# HPV16 E7 co-immunoprecipitation versus empty-vector control in human normal oral keratinocytes

Human normal oral keratinocytes were transduced with a vector carrying the HPV16 E7 oncoprotein or with the empty vector. E7 was immunoprecipitated and the co-purifying proteins were identified by label-free mass spectrometry. Proteins enriched over the empty-vector pull-down are candidate E7 binding partners. E7 drives transformation mainly by binding host regulators such as the retinoblastoma family and the ubiquitin ligase UBR4.

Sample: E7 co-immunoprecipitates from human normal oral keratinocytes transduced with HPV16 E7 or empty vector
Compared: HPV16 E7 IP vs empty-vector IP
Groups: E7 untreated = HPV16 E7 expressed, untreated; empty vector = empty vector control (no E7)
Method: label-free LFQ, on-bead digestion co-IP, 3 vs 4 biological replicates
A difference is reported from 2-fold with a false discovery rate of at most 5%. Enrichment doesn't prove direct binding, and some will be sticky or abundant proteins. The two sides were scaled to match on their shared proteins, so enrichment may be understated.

Of 972 proteins tested, 8 were enriched.

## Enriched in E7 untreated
UBR4 (E3 ubiquitin-protein ligase UBR4): 3-fold, 3/3 agree, q=0.02; POLR2A (DNA-directed RNA polymerase II subunit RPB1): 2.9-fold, 3/3 agree, q=0.02; H1-1 (Histone H1.1): 2.3-fold, 3/3 agree, q=0.007; PARP1 (Poly [ADP-ribose] polymerase 1): 2.2-fold, 3/3 agree, q=0.02; H1-5 (Histone H1.5): 2.2-fold, 3/3 agree, q=0.03; H1-3 (Histone H1.3): 2.1-fold, 3/3 agree, q=0.02; H1-4 (Histone H1.4): 2.1-fold, 3/3 agree, q=0.02; CIT (Citron Rho-interacting kinase): 2.1-fold, 3/3 agree, q=0.02.

UBR4, also known as p600, is a well-established E7 binding partner and is the most enriched protein here. Much of the remaining enrichment is chromatin-associated: several linker histone H1 variants, PARP1 and the largest subunit of RNA polymerase II. Enrichment over the vector control is modest, so abundant background binders appear in both pull-downs.